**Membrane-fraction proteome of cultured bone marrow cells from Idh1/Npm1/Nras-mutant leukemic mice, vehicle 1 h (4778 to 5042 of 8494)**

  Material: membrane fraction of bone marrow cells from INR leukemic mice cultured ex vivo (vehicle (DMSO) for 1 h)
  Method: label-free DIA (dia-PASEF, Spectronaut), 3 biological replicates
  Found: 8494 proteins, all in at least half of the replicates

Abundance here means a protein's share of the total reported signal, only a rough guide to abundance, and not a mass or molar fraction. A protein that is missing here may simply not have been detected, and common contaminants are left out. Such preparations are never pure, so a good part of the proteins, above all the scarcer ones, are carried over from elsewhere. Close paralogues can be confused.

Rank,Gene,Name,Share (ppm),Known location
4778,Dipk1b,Divergent protein kinase domain 1B,16,endoplasmic reticulum
4779,Marchf6,E3 ubiquitin-protein ligase MARCHF6,16,endoplasmic reticulum
4780,Prpf18,Pre-mRNA-splicing factor 18,16,nucleus
4781,Kdm4a,Lysine-specific demethylase 4A,16,nucleus
4782,Rexo4,RNA exonuclease 4,16,nucleus and nucleolus
4783,Calb2,Calretinin,16,synapse and cell projection
4784,Nudt9,"ADP-ribose pyrophosphatase, mitochondrial",16,mitochondrion
4785,Med23,Mediator of RNA polymerase II transcription subunit 23,16,nucleus
4786,Slc23a2,Solute carrier family 23 member 2,16,cell membrane
4787,Ptk2,Focal adhesion kinase 1,16,cell junction and focal adhesion
4788,Flt3,Receptor-type tyrosine-protein kinase FLT3,16,membrane and endoplasmic reticulum
4789,Mitf,Microphthalmia-associated transcription factor,16,nucleus and cytoplasm
4790,Nt5c3b,7-methylguanosine phosphate-specific 5'-nucleotidase,16,cytoplasm
4791,Psme4,Proteasome activator complex subunit 4,16,cytoplasm and cytosol
4792,Med4,Mediator of RNA polymerase II transcription subunit 4,16,nucleus
4793,Trmt1l,tRNA (guanine(27)-N(2))-dimethyltransferase,16,nucleus and nucleolus
4794,Lztfl1,Leucine zipper transcription factor-like protein 1,16,cytoplasm
4795,Gtf3c5,General transcription factor 3C polypeptide 5,16,nucleus
4796,Utp25,U3 small nucleolar RNA-associated protein 25 homolog,16,nucleus and nucleolus
4797,Slc9a7,Sodium/hydrogen exchanger 7,16,Golgi and recycling endosome membrane
4798,Cdca3,Cell division cycle-associated protein 3,16,cytoplasm and cytosol
4799,Wdr75,WD repeat-containing protein 75,16,nucleus and nucleolus
4800,Pex26,Peroxisome assembly protein 26,16,peroxisome
4801,Alad,Delta-aminolevulinic acid dehydratase,16,cytoplasm and cytosol
4802,Ube2c,Ubiquitin-conjugating enzyme E2 C,16,
4803,Castor2,Cytosolic arginine sensor for mTORC1 subunit 2,16,cytoplasm and cytosol
4804,Sla,Src-like-adapter,16,cytoplasm and endosome
4805,Fto,Alpha-ketoglutarate-dependent dioxygenase FTO,16,nucleus and cytoplasm
4806,Steep1,STING ER exit protein,16,cytoplasm and endoplasmic reticulum
4807,Polr2i,DNA-directed RNA polymerase II subunit RPB9,16,nucleus and nucleolus
4808,Pilra,Paired immunoglobulin-like type 2 receptor alpha,16,membrane
4809,Snap25,Synaptosomal-associated protein 25,16,cytoplasm and perinuclear region
4810,Fscn1,Fascin,16,cytoplasm and cytosol
4811,Map2k6,Dual specificity mitogen-activated protein kinase kinase 6,16,nucleus and cytoplasm
4812,Mppe1,Metallophosphoesterase 1,16,endoplasmic reticulum
4813,Med25,Mediator of RNA polymerase II transcription subunit 25,16,nucleus
4814,Uba5,Ubiquitin-like modifier-activating enzyme 5,16,cytoplasm and nucleus
4815,Cdca7l,Cell division cycle-associated 7-like protein,16,cytoplasm and nucleus
4816,Myh11,Myosin-11,16,melanosome and cytoplasm
4817,Mtco1,Cytochrome c oxidase subunit 1,16,mitochondrion
4818,Crk,Adapter molecule crk,16,cytoplasm and cell membrane
4819,Srpk1,SRSF protein kinase 1,16,cytoplasm and nucleus
4820,Mfsd12,Major facilitator superfamily domain-containing protein 12,16,melanosome membrane and lysosome
4821,Ebpl,Emopamil-binding protein-like,16,endoplasmic reticulum
4822,Fabp4,"Fatty acid-binding protein, adipocyte",16,cytoplasm and nucleus
4823,Ltb4r,Leukotriene B4 receptor 1,16,cell membrane
4824,Ciao2a,Cytosolic iron-sulfur assembly component 2A,16,cytoplasm
4825,Ppp4r3a,Serine/threonine-protein phosphatase 4 regulatory subunit 3A,16,cytoplasm and cytoskeleton
4826,Aurkb,Aurora kinase B,16,nucleus and chromosome
4827,Cox7b,"Cytochrome c oxidase subunit 7B, mitochondrial",16,mitochondrion
4828,Cmss1,Protein CMSS1,16,
4829,Helz2,3'-5' exoribonuclease HELZ2,16,cytoplasm
4830,Klc1,Kinesin light chain 1,16,cell projection and growth cone
4831,Pla2g7,Platelet-activating factor acetylhydrolase,16,secreted and extracellular space
4832,Cwf19l2,CWF19-like protein 2,16,
4833,Serinc1,Serine incorporator 1,16,endoplasmic reticulum
4834,Zc3h15,Zinc finger CCCH domain-containing protein 15,16,cytoplasm and nucleus
4835,Tmem185b,Transmembrane protein 185B,16,membrane
4836,Racgap1,Rac GTPase-activating protein 1,16,nucleus and cytoplasm
4837,Cops8,COP9 signalosome complex subunit 8,16,cytoplasm and nucleus
4838,Stx16,Syntaxin-16,16,Golgi
4839,Maco1,Macoilin,16,rough endoplasmic reticulum membrane and nucleus
4840,Icmt,Protein-S-isoprenylcysteine O-methyltransferase,16,endoplasmic reticulum
4841,Ptp4a1,Protein tyrosine phosphatase type IVA 1,16,cell membrane and early endosome
4842,Pex12,Peroxisome assembly protein 12,16,peroxisome
4843,Wbp4,WW domain-binding protein 4,16,nucleus
4844,Mtr,Methionine synthase,16,cytoplasm
4845,Ngdn,Neuroguidin,16,nucleus and nucleolus
4846,Ubiad1,UbiA prenyltransferase domain-containing protein 1,16,endoplasmic reticulum and Golgi
4847,Commd1,COMM domain-containing protein 1,16,nucleus and cytoplasm
4848,Rabl6,Rab-like protein 6,16,nucleus and cytoplasm
4849,Maz,Myc-associated zinc finger protein,16,nucleus
4850,Nefm,Neurofilament medium polypeptide,16,cytoplasm and cytoskeleton
4851,Dusp22,Dual specificity protein phosphatase 22,16,cytoplasm
4852,Gca,Grancalcin,16,cytoplasm and cytoplasmic granule membrane
4853,B3galt4,"Beta-1,3-galactosyltransferase 4",16,Golgi
4854,Gtpbp10,GTP-binding protein 10,16,nucleus and nucleolus
4855,Galk2,N-acetylgalactosamine kinase,16,
4856,C3ar1,C3a anaphylatoxin chemotactic receptor,16,cell membrane
4857,Casp6,Caspase-6,16,cytoplasm and nucleus
4858,Mpv17,Mitochondrial inner membrane protein Mpv17,16,mitochondrion
4859,Dyrk1a,Dual specificity tyrosine-phosphorylation-regulated kinase 1A,16,nucleus
4860,Entpd6,Ectonucleoside triphosphate diphosphohydrolase 6,16,Golgi and secreted
4861,Man2c1,Alpha-mannosidase 2C1,16,cytoplasm
4862,Anapc2,Anaphase-promoting complex subunit 2,16,
4863,Ggta1,"N-acetyllactosaminide alpha-1,3-galactosyltransferase",16,Golgi
4864,Parp14,Protein mono-ADP-ribosyltransferase PARP14,16,nucleus and cytoplasm
4865,Ttc17,Tetratricopeptide repeat protein 17,16,cytoplasm and cell membrane
4866,Tmem219,Insulin-like growth factor-binding protein 3 receptor,16,cell membrane
4867,Elovl7,Very long chain fatty acid elongase 7,16,endoplasmic reticulum
4868,Prorsd1,Prolyl-tRNA synthetase associated domain-containing protein 1,16,
4869,Cog7,Conserved oligomeric Golgi complex subunit 7,16,Golgi
4870,Ctdp1,RNA polymerase II subunit A C-terminal domain phosphatase,16,nucleus and cytoplasm
4871,Srp19,Signal recognition particle 19 kDa protein,16,cytoplasm and nucleus
4872,Imp3,U3 small nucleolar ribonucleoprotein protein IMP3,16,nucleus and nucleolus
4873,Cog4,Conserved oligomeric Golgi complex subunit 4,16,cytoplasm and cytosol
4874,Polb,DNA polymerase beta,16,nucleus and cytoplasm
4875,Gas7,Growth arrest-specific protein 7,16,cytoplasm
4876,Clk3,Dual specificity protein kinase CLK3,16,nucleus and cytoplasm
4877,Dcxr,L-xylulose reductase,16,membrane and apical cell membrane
4878,Eri3,ERI1 exoribonuclease 3,16,
4879,Usp47,Ubiquitin carboxyl-terminal hydrolase 47,16,cytoplasm
4880,Abitram,Protein Abitram,16,nucleus and cell projection
4881,Clec6a,C-type lectin domain family 6 member A,16,cell membrane
4882,Trim59,Tripartite motif-containing protein 59,16,endoplasmic reticulum
4883,Anks1a,Ankyrin repeat and SAM domain-containing protein 1A,16,cytoplasm and cell projection
4884,Trappc9,Trafficking protein particle complex subunit 9,16,Golgi and endoplasmic reticulum
4885,Psmg4,Proteasome assembly chaperone 4,16,
4886,Fnta,Protein farnesyltransferase/geranylgeranyltransferase type-1 subunit alpha,16,
4887,Tbc1d17,TBC1 domain family member 17,16,cytoplasmic vesicle and autophagosome
4888,Btla,B- and T-lymphocyte attenuator,16,cell membrane
4889,Chpt1,Cholinephosphotransferase 1,16,Golgi
4890,Tsen34,tRNA-splicing endonuclease subunit Sen34,16,nucleus and nucleolus
4891,Sap30,Histone deacetylase complex subunit SAP30,16,nucleus
4892,Nfatc2ip,NFATC2-interacting protein,16,nucleus and cytoplasm
4893,Gon4l,GON-4-like protein,16,nucleus
4894,Dpysl4,Dihydropyrimidinase-related protein 4,16,cytoplasm
4895,Cops7a,COP9 signalosome complex subunit 7a,16,cytoplasm and nucleus
4896,Gfpt1,Glutamine--fructose-6-phosphate aminotransferase [isomerizing] 1,15,
4897,Wdr20,WD repeat-containing protein 20,15,cytoplasm and nucleus
4898,Pld1,Phospholipase D1,15,cytoplasm and perinuclear region
4899,Casp7,Caspase-7,15,cytoplasm and cytosol
4900,Rffl,E3 ubiquitin-protein ligase rififylin,15,cytoplasm and cytosol
4901,Eif2b2,Translation initiation factor eIF2B subunit beta,15,cytoplasm and cytosol
4902,Cit,Citron Rho-interacting kinase,15,cytoplasm
4903,Eri1,3'-5' exoribonuclease 1,15,cytoplasm and nucleus
4904,Taf12,Transcription initiation factor TFIID subunit 12,15,nucleus
4905,Prkch,Protein kinase C eta type,15,cytoplasm
4906,Pip4k2c,Phosphatidylinositol 5-phosphate 4-kinase type-2 gamma,15,endoplasmic reticulum and cytoplasm
4907,Yju2,Splicing factor YJU2,15,nucleus
4908,Riok3,Serine/threonine-protein kinase RIO3,15,cytoplasm
4909,Kat8,Histone acetyltransferase KAT8,15,nucleus and chromosome
4910,Yipf1,Protein YIPF1,15,Golgi and late endosome membrane
4911,Llgl1,Lethal(2) giant larvae protein homolog 1,15,early endosome membrane and Golgi
4912,Slc15a3,Solute carrier family 15 member 3,15,lysosome and endosome membrane
4913,Fas,Tumor necrosis factor receptor superfamily member 6,15,cell membrane and membrane raft
4914,Q8R3Y5,Uncharacterized protein C19orf47 homolog,15,
4915,Nfya,Nuclear transcription factor Y subunit alpha,15,nucleus
4916,Utp15,U3 small nucleolar RNA-associated protein 15 homolog,15,nucleus and nucleolus
4917,Ttk,Dual specificity protein kinase TTK,15,
4918,Dbr1,Lariat debranching enzyme,15,nucleus
4919,Zmat2,Zinc finger matrin-type protein 2,15,nucleus
4920,Spout1,28S rRNA (uridine-N(3))-methyltransferase,15,cytoplasm and cytoskeleton
4921,Slc49a3,Solute carrier family 49 member A3,15,membrane
4922,Rsl24d1,Probable ribosome biogenesis protein RLP24,15,nucleus and nucleolus
4923,Nkiras2,NF-kappa-B inhibitor-interacting Ras-like protein 2,15,cytoplasm
4924,Atxn2,Ataxin-2,15,cytoplasm
4925,Trim13,E3 ubiquitin-protein ligase TRIM13,15,endoplasmic reticulum
4926,Stat5b,Signal transducer and activator of transcription 5B,15,cytoplasm and nucleus
4927,Ube3c,Ubiquitin-protein ligase E3C,15,
4928,Chek2,Serine/threonine-protein kinase Chk2,15,nucleus and pml body
4929,Hmg20a,High mobility group protein 20A,15,nucleus
4930,Dohh,Deoxyhypusine hydroxylase,15,
4931,Ncdn,Neurochondrin,15,cytoplasm and cytosol
4932,Mrgbp,MRG/MORF4L-binding protein,15,nucleus
4933,Elp3,Elongator complex protein 3,15,cytoplasm and nucleus
4934,Ube2s,Ubiquitin-conjugating enzyme E2 S,15,
4935,Pold4,DNA polymerase delta subunit 4,15,nucleus
4936,Parvb,Beta-parvin,15,cell junction and focal adhesion
4937,Ints12,Integrator complex subunit 12,15,nucleus
4938,Gps2,G protein pathway suppressor 2,15,nucleus and mitochondrion
4939,Vps8,Vacuolar protein sorting-associated protein 8 homolog,15,
4940,Tada1,Transcriptional adapter 1,15,nucleus
4941,Gtpbp6,Putative GTP-binding protein 6,15,
4942,Slc30a6,Zinc transporter 6,15,Golgi
4943,Slc39a6,Zinc transporter ZIP6,15,cell membrane and cell projection
4944,Anapc4,Anaphase-promoting complex subunit 4,15,nucleus
4945,Spag9,C-Jun-amino-terminal kinase-interacting protein 4,15,cytoplasm and perinuclear region
4946,Dck,Deoxycytidine kinase,15,nucleus
4947,Prkra,Interferon-inducible double-stranded RNA-dependent protein kinase activator A,15,cytoplasm and perinuclear region
4948,Phactr4,Phosphatase and actin regulator 4,15,cytoplasm and cell projection
4949,Hspa4l,Heat shock 70 kDa protein 4L,15,cytoplasm and nucleus
4950,Asxl2,Putative Polycomb group protein ASXL2,15,nucleus
4951,Naa40,N-alpha-acetyltransferase 40,15,cytoplasm and nucleus
4952,Epha7,Ephrin type-A receptor 7,15,cell membrane
4953,Diaph2,Protein diaphanous homolog 2,15,
4954,Bsdc1,BSD domain-containing protein 1,15,
4955,Chek1,Serine/threonine-protein kinase Chk1,15,nucleus and chromosome
4956,Pacs1,Phosphofurin acidic cluster sorting protein 1,15,Golgi
4957,Pan2,PAN2-PAN3 deadenylation complex catalytic subunit Pan2,15,cytoplasm and p-body
4958,Matk,Megakaryocyte-associated tyrosine-protein kinase,15,cytoplasm and membrane
4959,Kcnj2,Inward rectifier potassium channel 2,15,cell membrane and sarcolemma
4960,Riox2,Ribosomal oxygenase 2,15,nucleus and nucleolus
4961,Rps6kb2,Ribosomal protein S6 kinase beta-2,15,cytoplasm and nucleus
4962,Ptrhd1,Putative peptidyl-tRNA hydrolase PTRHD1,15,
4963,Ehmt1,Histone-lysine N-methyltransferase EHMT1,15,nucleus and chromosome
4964,Mlf2,Myeloid leukemia factor 2,15,cytoplasm and nucleus
4965,Sfxn5,Sideroflexin-5,15,mitochondrion
4966,Mdc1,Mediator of DNA damage checkpoint protein 1,15,nucleus and chromosome
4967,Dok1,Docking protein 1,15,cytoplasm and nucleus
4968,Skic2,Superkiller complex protein 2,15,nucleus and cytoplasm
4969,Wdr70,WD repeat-containing protein 70,15,
4970,Fgl2,Fibroleukin,15,secreted
4971,Mgrn1,E3 ubiquitin-protein ligase MGRN1,15,early endosome and cytoplasm
4972,Itpripl1,"Inositol 1,4,5-trisphosphate receptor-interacting protein-like 1",15,cell membrane
4973,Tprkb,EKC/KEOPS complex subunit Tprkb,15,cytoplasm and cytosol
4974,Kti12,Protein KTI12 homolog,15,
4975,Spin1,Spindlin-1,15,nucleus and cytoplasm
4976,Mnat1,CDK-activating kinase assembly factor MAT1,15,nucleus
4977,Tjp2,Tight junction protein 2,15,cell junction and adherens junction
4978,Taf6,Transcription initiation factor TFIID subunit 6,15,nucleus
4979,Ggcx,Vitamin K-dependent gamma-carboxylase,15,endoplasmic reticulum
4980,Lair1,Leukocyte-associated immunoglobulin-like receptor 1,15,cell membrane
4981,Il1r1,Interleukin-1 receptor type 1,15,membrane and cell membrane
4982,Trim12a,Tripartite motif-containing protein 12A,15,cytoplasm
4983,Prkdc,DNA-dependent protein kinase catalytic subunit,15,nucleus and nucleolus
4984,Usp3,Ubiquitin carboxyl-terminal hydrolase 3,15,nucleus and cytoplasm
4985,Parp12,Protein mono-ADP-ribosyltransferase PARP12,15,nucleus and Golgi
4986,Uhrf2,E3 ubiquitin-protein ligase UHRF2,15,nucleus and chromosome
4987,Fadd,FAS-associated death domain protein,15,cytoplasm
4988,Cdc23,Cell division cycle protein 23 homolog,15,
4989,Ercc3,General transcription and DNA repair factor IIH helicase/translocase subunit XPB,15,nucleus
4990,Abhd14b,Putative protein-lysine deacylase ABHD14B,15,cytoplasm and nucleus
4991,Dapp1,Dual adapter for phosphotyrosine and 3-phosphotyrosine and 3-phosphoinositide,15,cytoplasm and membrane
4992,Toe1,Target of EGR1 protein 1,15,nucleus and nucleolus
4993,Whamm,"WASP homolog-associated protein with actin, membranes and microtubules",15,cytoplasm and endoplasmic reticulum
4994,Tigar,"Fructose-2,6-bisphosphatase TIGAR",15,cytoplasm and nucleus
4995,Uck1,Uridine-cytidine kinase 1,15,
4996,Cstf2t,Cleavage stimulation factor subunit 2 tau variant,15,nucleus
4997,Mtrf1,"Peptide chain release factor 1, mitochondrial",15,mitochondrion
4998,Kctd1,BTB/POZ domain-containing protein KCTD1,15,nucleus
4999,Ptdss2,Phosphatidylserine synthase 2,15,endoplasmic reticulum and membrane
5000,Mrpl34,Large ribosomal subunit protein bL34m,15,mitochondrion
5001,Znf638,Zinc finger protein 638,15,nucleus
5002,Znf512,Zinc finger protein 512,15,nucleus
5003,Q9D7E4,UPF0449 protein C19orf25 homolog,15,
5004,Map2k7,Dual specificity mitogen-activated protein kinase kinase 7,15,nucleus and cytoplasm
5005,Rilpl2,RILP-like protein 2,15,cytoplasm and cytosol
5006,Stk16,Serine/threonine-protein kinase 16,15,cytoplasm and perinuclear region
5007,Nde1,Nuclear distribution protein nudE homolog 1,15,cytoplasm and cytoskeleton
5008,Adcy7,Adenylate cyclase type 7,15,membrane
5009,Mindy2,Ubiquitin carboxyl-terminal hydrolase MINDY-2,15,
5010,C2cd2l,Phospholipid transfer protein C2CD2L,15,endoplasmic reticulum and cell membrane
5011,Tmem35b,Transmembrane protein 35B,15,membrane
5012,Uqcc6,Ubiquinol-cytochrome c reductase complex assembly factor 6,15,mitochondrion
5013,Dis3l2,DIS3-like exonuclease 2,15,cytoplasm and p-body
5014,Xpnpep3,Xaa-Pro aminopeptidase 3,15,mitochondrion and cytoplasm
5015,Rbm34,RNA-binding protein 34,15,nucleus and nucleolus
5016,Alg12,"Dol-P-Man:Man(7)GlcNAc(2)-PP-Dol alpha-1,6-mannosyltransferase",15,endoplasmic reticulum
5017,Bltp1,Bridge-like lipid transfer protein family member 1,15,cell membrane and endoplasmic reticulum
5018,Chd1l,Chromodomain-helicase-DNA-binding protein 1-like,15,nucleus and chromosome
5019,Trim11,E3 ubiquitin-protein ligase TRIM11,14,cytoplasm and nucleus
5020,Kmt2b,Histone-lysine N-methyltransferase 2B,14,nucleus
5021,Rab19,Ras-related protein Rab-19,14,cell membrane
5022,Trp53i11,Tumor protein p53-inducible protein 11,14,membrane
5023,Gramd1a,Protein Aster-A,14,endoplasmic reticulum and cell membrane
5024,Ly6e,Lymphocyte antigen 6E,14,cell membrane
5025,Cxxc1,CXXC-type zinc finger protein 1,14,nucleus
5026,Insr,Insulin receptor,14,cell membrane and recycling endosome membrane
5027,Leprotl1,Leptin receptor overlapping transcript-like 1,14,membrane
5028,Snx4,Sorting nexin-4,14,early endosome and early endosome membrane
5029,Coq8a,"Atypical kinase COQ8A, mitochondrial",14,mitochondrion
5030,Mtfr2,Mitochondrial fission regulator 2,14,mitochondrion
5031,Cd209a,CD209 antigen-like protein A,14,membrane
5032,Aga,N(4)-(beta-N-acetylglucosaminyl)-L-asparaginase,14,lysosome
5033,Foxk2,Forkhead box protein K2,14,nucleus and cytoplasm
5034,Chchd1,Small ribosomal subunit protein mS37,14,mitochondrion and nucleus
5035,Polr1g,DNA-directed RNA polymerase I subunit RPA34,14,nucleus and nucleolus
5036,Nsd2,Histone-lysine N-methyltransferase NSD2,14,nucleus and chromosome
5037,Parp9,Protein mono-ADP-ribosyltransferase PARP9,14,cytoplasm and cytosol
5038,Rnf169,E3 ubiquitin-protein ligase RNF169,14,chromosome and nucleus
5039,Phc2,Polyhomeotic-like protein 2,14,nucleus
5040,Slco4a1,Solute carrier organic anion transporter family member 4A1,14,cell membrane
5041,Thumpd3,tRNA (guanine(6)-N(2))-methyltransferase THUMP3,14,cytoplasm
5042,Bud23,18S rRNA (guanine-N(7))-methyltransferase,14,nucleus and nucleoplasm